**Aggregatibacter aphrophilus 50S ribosomal protein L10 (rplJ) [A0A0K1N0H6]**

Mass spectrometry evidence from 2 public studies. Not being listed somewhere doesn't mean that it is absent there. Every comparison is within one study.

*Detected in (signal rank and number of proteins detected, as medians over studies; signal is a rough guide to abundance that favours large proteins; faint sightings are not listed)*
* cultured cells | rank 22 of 1600 (1 study)
* HGEK-16 gingival keratinocytes (Homo sapiens with Aggregatibacter aphrophilus) | rank 1100 of 3300 (1 study)
* HGEK-16 gingival keratinocytes (Homo sapiens with Aggregatibacter aphrophilus with Aggregatibacter actinomycetemcomitans) | rank 1600 of 3300 (1 study)

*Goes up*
* immortalized human gingival keratinocyte HGEK-16 cells | HK83 Δhcp vs wild-type HK83, both with A. actinomycetemcomitans JP2 | 3.1× (n=6)
* immortalized human gingival keratinocyte HGEK-16 cells | HK83 Δtle5 Δglh vs wild-type HK83, both with A. actinomycetemcomitans JP2 | 4× (n=6)